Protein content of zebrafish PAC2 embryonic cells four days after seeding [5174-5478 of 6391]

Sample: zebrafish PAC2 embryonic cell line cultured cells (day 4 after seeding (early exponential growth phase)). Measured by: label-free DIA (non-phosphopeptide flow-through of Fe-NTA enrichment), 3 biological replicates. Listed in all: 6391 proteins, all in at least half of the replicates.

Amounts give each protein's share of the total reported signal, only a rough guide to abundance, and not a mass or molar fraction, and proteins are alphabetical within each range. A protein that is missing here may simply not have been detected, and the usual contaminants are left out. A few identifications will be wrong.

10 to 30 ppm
• A0A8M1PZU4
• A0A8M1Q7T1
• A0A8M2B6K1
• A0A8M2BAJ9
• A0A8M2BJG8
• A0A8M3AUN4
• A0A8M9PLB0
• A0A8M9PNM3
• A0A8M9PP14
• A0A8M9PW37
• A0A8M9Q0X9
• A0A8M9QEE6
• abcc3 ATP-binding cassette sub-family C member 3 isoform X2
• acot8 Acyl-coenzyme A thioesterase 8
• adamts8a A disintegrin and metalloproteinase with thrombospondin motifs 8
• adamtsl4 Thrombospondin type-1 domain-containing protein 4
• adcy9a adenylate cyclase
• aldh3b1 Aldehyde dehydrogenase
• alg12 Mannosyltransferase
• alg6 Alpha-1,3-glucosyltransferase
• anapc5 Anaphase-promoting complex subunit 5
• ano5b Anoctamin
• arpin Arpin
• arsa Arylsulfatase A
• asap1a Arf-GAP with SH3 domain, ANK repeat and PH domain-containing protein 1a isoform X4
• atp5mj 6.8 kDa mitochondrial proteolipid-like
• atxn1l Ataxin-1-like
• atxn2 Ataxin-2 isoform X3
• bag5 BAG family molecular chaperone regulator 5
• bcl2l13 BCL2-like 13
• birc2 RING-type E3 ubiquitin transferase
• cadm1a Cell adhesion molecule 1 precursor
• card19 Caspase recruitment domain-containing protein 19
• castor1 Cytosolic arginine sensor for mTORC1 subunit 1
• ccdc12 Coiled-coil domain containing 12
• ccm2 Cerebral cavernous malformations protein 2 homolog
• ccnh Cyclin-H
• ccs Copper chaperone for superoxide dismutase
• cd9r Tetraspanin
• cdc34a E2 ubiquitin-conjugating enzyme
• cdk16 cyclin-dependent kinase
• cdk8 Cyclin-dependent kinase 8
• chpf2 Hexosyltransferase
• ckap2l Novel protein
• cmc1 COX assembly mitochondrial protein
• cnksr1 Connector enhancer of kinase suppressor of ras 1 isoform X2
• cnot6l CCR4-NOT transcription complex subunit 6-like
• coa3a Cytochrome c oxidase assembly factor 3 homolog, mitochondrial
• cog3 Conserved oligomeric Golgi complex subunit 3
• col5a2a Collagen, type V, alpha 2a precursor
• commd4 COMM domain-containing 4
• coq8b Atypical kinase COQ8B, mitochondrial
• cox6b2 Cytochrome c oxidase subunit
• csnk1g1 Casein kinase I isoform gamma-1
• ctu1 Cytoplasmic tRNA 2-thiolation protein 1
• cyb5d2 Neuferricin
• cyp2v1 Cytochrome P450, family 2, subfamily V, polypeptide 1
• czib CXXC motif containing zinc binding protein
• dag1 Dystroglycan 1
• dapk3 non-specific serine/threonine protein kinase
• dhrs11b.1 Dehydrogenase/reductase SDR family member 11
• dhrsx Polyprenol dehydrogenase
• dicer1 Endoribonuclease Dicer
• dmd Dystrophin
• dnajc3b DnaJ homolog subfamily C member 3
• dnajc5ab DnaJ homolog subfamily C member 5
• dnmt3ba DNA (cytosine-5-)-methyltransferase
• dstyk Dual serine/threonine and tyrosine protein kinase
• dtx3lb.2 E3 ubiquitin-protein ligase
• dvl2 Dishevelled, dsh homolog 2 (Drosophila)
• dync1i2a Dynein, cytoplasmic 1, intermediate chain 2a
• ears2 Nondiscriminating glutamyl-tRNA synthetase EARS2, mitochondrial
• eef2k Eukaryotic elongation factor 2 kinase
• eefsec Selenocysteine-specific elongation factor
• efr3b Protein EFR3 homolog B
• eif1axa Eukaryotic translation initiation factor 4C
• eif2d Eukaryotic translation initiation factor 2D
• elmod2 ELMO domain-containing protein 2 precursor
• enc2 Kelch-like protein 25
• ENSBTAP00000054393
• ep400 E1A-binding protein p400 isoform X1
• epb41l5 Band 4.1-like protein 5
• ercc1 DNA excision repair protein ERCC-1
• esco2 N-acetyltransferase ESCO2
• exosc7 Exosome component 7
• fa19b12 Uncharacterized protein LOC560551
• fam135b Family with sequence similarity 135 member B
• fam171a1 Protein FAM171A1 isoform X1
• fam193b Family with sequence similarity 193 member B
• fam234b Family with sequence similarity 234 member B
• fastkd2 FAST kinase domain-containing protein 2, mitochondrial
• fbxo4 F-box only protein 4 isoform X1
• fibpa Fibroblast growth factor (Acidic) intracellular binding protein
• fignl1 Fidgetin-like protein 1
• fkbp14 peptidylprolyl isomerase
• gan Gigaxonin
• gatad2ab GATA zinc finger domain containing 2Ab isoform X1
• gdpd1 Glycerophosphodiester phosphodiesterase domain-containing 1
• get1 Guided entry of tail-anchored proteins factor 1
• gimap4 GTPase IMAP family member 4
• glulb Glutamine synthetase
• gm2a GM2 ganglioside activator
• golga3 Golgin subfamily A member 3 isoform X1
• golga5 Golgin subfamily A member 5
• gosr1 Golgi SNAP receptor complex member 1
• gpn2 GPN-loop GTPase 2
• grhpra Glyoxylate reductase/hydroxypyruvate reductase
• gsdmeb Deafness, autosomal dominant 5
• gspt1 Eukaryotic peptide chain release factor GTP-binding subunit ERF3A
• gtf2e2 Transcription initiation factor IIE subunit beta
• hebp2 Heme-binding protein 2
• helb DNA helicase B
• hephl1a ferroxidase
• herc4 HECT and RLD domain-containing E3 ubiquitin protein ligase 4
• hmga2 High mobility group AT-hook 2
• hps5 Hermansky-Pudlak syndrome 5 protein homolog
• hsd17b8 (3R)-3-hydroxyacyl-CoA dehydrogenase
• htatsf1 17S U2 SnRNP complex component HTATSF1
• igfbp3 Insulin-like growth factor-binding protein 3
• ikbkb IkappaB kinase
• im:7138190 Uncharacterized protein LOC550588
• im:7147486 Im:7147486
• inpp4aa Inositol polyphosphate-4-phosphatase type I A
• ints10 Integrator complex subunit 10
• itfg1 Integrin alpha FG-GAP repeat-containing 1
• kdelr3 ER lumen protein-retaining receptor 3
• lima1b Uncharacterized protein lima1b isoform X1
• limch1b LIM and calponin homology domains 1b
• lin7c Protein lin-7 homolog
• LOC100002591 GTPase IMAP family member 9
• LOC100006764 Uncharacterized protein isoform X1
• LOC110438850 Poly [ADP-ribose] polymerase
• LOC568883 long-chain-fatty-acid--CoA ligase
• LOC795051 Neuroblast differentiation-associated protein AHNAK-like
• lratb.1 Si:ch73-132f6.5
• lrch4 Leucine-rich repeat and calponin homology domain-containing protein 4 isoform X1
• ltbp3 Latent-transforming growth factor beta-binding protein 3 isoform X3
• magi1b Membrane-associated guanylate kinase, WW and PDZ domain-containing protein 1
• malt1 Mucosa-associated lymphoid tissue lymphoma translocation protein 1 isoform X1
• map2k2a Dual specificity mitogen-activated protein kinase kinase 2
• map2k6 Dual specificity mitogen-activated protein kinase kinase 6
• mark2a MAP/microtubule affinity-regulating kinase 3
• med15 Mediator of RNA polymerase II transcription subunit 15
• med18 Mediator of RNA polymerase II transcription subunit 18
• med20 Mediator of RNA polymerase II transcription subunit 20
• micall1a MICAL-like protein 1 isoform X2
• mon1a Vacuolar fusion protein MON1 homolog
• mphosph6 M-phase phosphoprotein 6
• mrps23 Small ribosomal subunit protein mS23
• mtmr4 phosphatidylinositol-3,5-bisphosphate 3-phosphatase
• mtpn Myotrophin
• myo10l3 Unconventional myosin-X isoform X1
• myo5ab Unconventional myosin-Va isoform X2
• nap1l4b Nucleosome assembly protein 1-like 4b isoform X4
• nat14 Probable N-acetyltransferase 14
• ncapg2 Condensin-2 complex subunit G2
• ncaph2 Condensin-2 complex subunit H2
• ndrg1a N-myc downstream regulated gene 1 protein, ndrg1
• ndrg2 Protein NDRG2
• ndrg3b Protein NDRG2
• ndufa6 NADH dehydrogenase [ubiquinone] 1 alpha subcomplex subunit 6
• ndufab1a Acyl carrier protein
• nfkbib NF-kappa-B inhibitor beta
• ngef Ephexin-1 isoform X1
• nkrf NF-kappa-B-repressing factor
• nrcama Neural cell adhesion molecule L1
• nudt14 Uridine diphosphate glucose pyrophosphatase NUDT14
• nup42 Nucleoporin NUP42
• nup50 Nuclear pore complex protein Nup50
• ogfod1 Prolyl 3-hydroxylase OGFOD1
• ogfod3 Hypothetical LOC559344
• ormdl2 ORM1-like protein
• P5436 UPF0696 protein C11orf68 homolog
• paip1 Polyadenylate-binding protein-interacting protein 1
• paox Peroxisomal N(1)-acetyl-spermine/spermidine oxidase
• pcm1 Pericentriolar material 1 protein
• pdpr Pyruvate dehydrogenase phosphatase regulatory subunit, mitochondrial
• pex3 Peroxisomal biogenesis factor 3
• phf12b PHD finger protein 12
• phka1a Phosphorylase b kinase regulatory subunit
• phyh Phytanoyl-CoA dioxygenase, peroxisomal
• phykpl 5-phosphohydroxy-L-lysine phospho-lyase
• pip5k1ab Phosphatidylinositol 4-phosphate 5-kinase type-1 alpha isoform X1
• plscr3b Phospholipid scramblase
• plxna2 Plexin-A2
• pnpla7b lysophospholipase
• pogzb Pogo transposable element-derived with ZNF domain b
• polr3h DNA-directed RNA polymerase subunit
• ppdpfb Pancreatic progenitor cell differentiation and proliferation factor B
• ppp1r37 Protein phosphatase 1 regulatory subunit 37
• ppp2r3a Protein phosphatase 2, regulatory subunit B'', alpha
• prcp Lysosomal Pro-X carboxypeptidase
• prkaa2 5'-AMP-activated protein kinase catalytic subunit alpha-2
• prkrip1 PRKR-interacting protein 1 homolog
• psmb13a Proteasome subunit beta
• psmd9 26S proteasome non-ATPase regulatory subunit 9
• Q66ID3
• Q7ZW18
• rabggtb Geranylgeranyl transferase type-2 subunit beta
• rad21b RAD21 cohesin complex component b
• ranbp9 Ran-binding protein 9
• rangrf Ran guanine nucleotide release factor
• rapgef1b CRK SH3-binding GNRP
• rasa1b Ras GTPase-activating protein 1
• rasal2 Ras GTPase-activating protein nGAP isoform X2
• rbm5 RNA-binding protein 5
• rcc1l RCC1-like G exchanging factor-like protein
• relt RELT tumor necrosis factor receptor
• rftn1b Raftlin isoform X1
• rictorb Rapamycin-insensitive companion of mTOR isoform X2
• rilpl1 RILP-like protein 1
• rin3 Ras and Rab interactor 3
• rnf213a E3 ubiquitin-protein ligase rnf213-alpha
• rnf40 E3 ubiquitin protein ligase
• rnf5 E3 ubiquitin-protein ligase RNF185
• rp2 Protein XRP2
• rpl37 Ribosomal protein L37
• rpp40 Ribonuclease P 40 subunit like
• rprd1b Regulation of nuclear pre-mRNA domain-containing protein 1B isoform X4
• rps6ka1 Ribosomal protein S6 kinase a, polypeptide 1
• samtor S-adenosylmethionine sensor upstream of mTORC1
• scamp3 Secretory carrier-associated membrane protein
• scap Sterol regulatory element-binding protein cleavage-activating protein
• scd stearoyl-CoA 9-desaturase
• scube3 Signal peptide, CUB and EGF-like domain-containing protein 2
• sh3glb2b Endophilin-B2b isoform X6
• si:ch211-160d20.3 Si:ch211-160d20.3
• si:ch211-191d15.2 Iron-sulfur cluster assembly enzyme ISCU
• si:ch211-198n5.11 methylcrotonoyl-CoA carboxylase
• si:ch211-282j22.3 alpha-1,2-Mannosidase
• si:dkey-5i3.5 Si:dkey-5i3.5
• si:dkey-7j14.6 Si:dkey-7j14.6
• sin3aa Paired amphipathic helix protein Sin3a
• slc16a1b Monocarboxylate transporter 1
• slc25a35 Solute carrier family 25 member 35
• slc36a1 Proton-coupled amino acid transporter 1
• slc38a10 Solute carrier family 38 member 10 isoform X2
• slc41a1 Solute carrier family 41 member 1
• smap1 Stromal membrane-associated protein 1 isoform X1
• smg5 Nonsense-mediated mRNA decay factor SMG5
• smg6 Telomerase-binding protein EST1A
• smg7 Nonsense-mediated mRNA decay factor
• sncga Gamma1b-synuclein
• snf8 Vacuolar-sorting protein SNF8
• snx27b Sorting nexin-27
• spag9a C-Jun-amino-terminal kinase-interacting protein 4
• srrm2 Serine/arginine repetitive matrix protein 2 isoform X1
• ssh2a protein-serine/threonine phosphatase
• stk16 non-specific serine/threonine protein kinase
• sulf1 Extracellular sulfatase Sulf-1 isoform X1
• suz12a Polycomb protein suz12-A
• taf1 Transcription initiation factor TFIID subunit
• taok1b non-specific serine/threonine protein kinase
• tbc1d22a C22orf4-like protein
• tbca Tubulin-specific chaperone A
• tbl1xr1a F-box-like/WD repeat-containing protein TBL1XR1a isoform X1
• tbl1xr1b F-box-like/WD repeat-containing protein TBL1XR1b
• tbxas1 Thromboxane-A synthase
• tex10 Testis-expressed protein 10 homolog
• tifa TRAF-interacting protein with FHA domain-containing protein A
• tmbim1a Transmembrane BAX inhibitor motif-containing 1a
• tmem160 Transmembrane protein 160
• tmem165 GDT1 family protein
• tmem209 Transmembrane protein 209
• tmem245 Transmembrane protein 245 isoform X1
• tmem41b Transmembrane protein 41B
• tmem62 Transmembrane protein 62
• tmx1 Thioredoxin-related transmembrane protein 1
• trir Telomerase RNA component interacting RNase
• trmt10c tRNA methyltransferase 10 homolog C
• trmt1l tRNA (guanine(27)-N(2))-dimethyltransferase
• tsku Tsukushi
• tspan4b Tetraspanin
• tubgcp3 Gamma-tubulin complex component 3
• txndc16 Thioredoxin domain-containing 16
• uba5 Ubiquitin-like modifier-activating enzyme 5
• ube2h Ubiquitin-conjugating enzyme E2 H
• ubr1 E3 ubiquitin-protein ligase
• ubr2 E3 ubiquitin-protein ligase
• ubtfl Upstream binding transcription factor, like isoform X5
• utp20 Small subunit processome component 20 homolog
• vcpip1 Deubiquitinating protein VCPIP1
• vma22 Vacuolar ATPase assembly protein VMA22
• vps26b Vacuolar protein sorting-associated protein 26B
• vps54 Vacuolar protein sorting-associated protein 54
• vti1b Vesicle transport through interaction with t-SNAREs 1B
• wars2 Tryptophan--tRNA ligase, mitochondrial
• washc2c WASH complex subunit 2 isoform X2
• wdfy1 WD repeat and FYVE domain-containing 1
• wdr13 WD repeat-containing protein 13
• wdr62 WD repeat domain 62
• yeats4 YEATS domain-containing protein 4
• yif1a Protein YIF1A
• yipf1 Protein YIPF
• ypel5 Protein yippee-like
• zc3h11a Zinc finger CCCH domain-containing protein 11A isoform X1
• zc3h13 Zinc finger CCCH domain-containing protein 13
• zcchc8 Zinc finger CCHC domain-containing protein 8 isoform X2
• zdhhc20b Palmitoyltransferase
• zfhx2 Uncharacterized protein zfhx2 isoform X1
• zftraf1 Zinc finger TRAF-type-containing protein 1
• zgc:110843 Uncharacterized protein LOC541492
• zgc:158270 Uncharacterized protein LOC791213
• zmp:0000001167 Protein phosphatase 1 regulatory subunit
• znf280d Zinc finger protein 280D